SFPQ (Splicing factor proline and glutamine rich), Macaca mulatta

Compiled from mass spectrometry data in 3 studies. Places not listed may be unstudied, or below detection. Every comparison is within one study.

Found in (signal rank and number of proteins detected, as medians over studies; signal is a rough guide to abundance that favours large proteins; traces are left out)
thymus  rank 160 of 6800 (1 study)
pituitary gland  rank 170 of 7200 (1 study)
spleen  rank 170 of 6400 (1 study)
fallopian tube  rank 270 of 6400 (1 study)
lung  rank 360 of 6200 (1 study)
uterus  rank 320 of 4800 (1 study)
cecum  rank 410 of 6500 (1 study)
adrenal gland  rank 480 of 7100 (1 study)
ovary  rank 380 of 4400 (1 study)
pancreas  rank 450 of 5300 (1 study)
stomach  rank 540 of 6600 (1 study)
ileocecum  rank 550 of 5300 (1 study)
superior temporal gyrus  rank 590 of 6000 (1 study)
kidney  rank 590 of 5900 (1 study)
supramarginal gyrus  rank 610 of 6200 (1 study)
thyroid gland  rank 560 of 5000 (1 study)
carotid artery  rank 560 of 4500 (1 study)
frontal pole  rank 660 of 6000 (1 study)
skin of back  rank 660 of 5300 (1 study)
aortic arch  rank 710 of 4800 (1 study)
hypothalamus  rank 800 of 6100 (1 study)
liver  rank 750 of 4900 (1 study)
facial skin  rank 690 of 3400 (1 study)
duodenum  rank 940 of 5900 (1 study)
hippocampus  rank 950 of 5800 (1 study)
femoral artery  rank 780 of 3500 (1 study)
dorsolateral prefrontal cortex  rank 520 of 1100 (1 study)
primary visual cortex  rank 700 of 1200 (1 study)
heart  rank 1400 of 3300 (1 study)
femoral vein  rank 1400 of 3300 (1 study)

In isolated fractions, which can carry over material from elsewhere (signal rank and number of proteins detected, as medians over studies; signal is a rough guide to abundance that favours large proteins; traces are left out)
prefrontal cortex, heat-stable fraction  rank 310 of 1200 (1 study)